Title: Zea mays LOC542746 (Glutamine synthetase)

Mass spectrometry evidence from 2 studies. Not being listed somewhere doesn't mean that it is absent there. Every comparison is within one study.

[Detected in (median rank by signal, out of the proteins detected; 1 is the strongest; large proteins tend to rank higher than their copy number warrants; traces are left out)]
• leaf — no. 200 of 1200 (1 study)
• root — no. 1800 of 5200 (1 study)

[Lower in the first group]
• roots of popcorn inbred line P2 (high nitrogen use efficiency) at V6 stage; low nitrogen (10% N) vs high nitrogen (100% N): 1.9-fold (n=3)